**Equus caballus DAB2 (DAB adaptor protein 2)**

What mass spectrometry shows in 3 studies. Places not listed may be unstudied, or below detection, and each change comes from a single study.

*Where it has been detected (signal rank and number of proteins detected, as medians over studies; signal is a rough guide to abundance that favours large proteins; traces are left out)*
yolk sac fluid: #310 of 660 (1 study)
superficial digital flexor tendon: #970 of 4600 (1 study)
common digital extensor tendon: #950 of 3800 (1 study)
deep digital flexor tendon: #1000 of 3900 (1 study)
right atrium: #2000 of 4800 (1 study)
right ventricle: #2200 of 4600 (1 study)
left atrium: #2200 of 4500 (1 study)
left ventricle: #2300 of 4500 (1 study)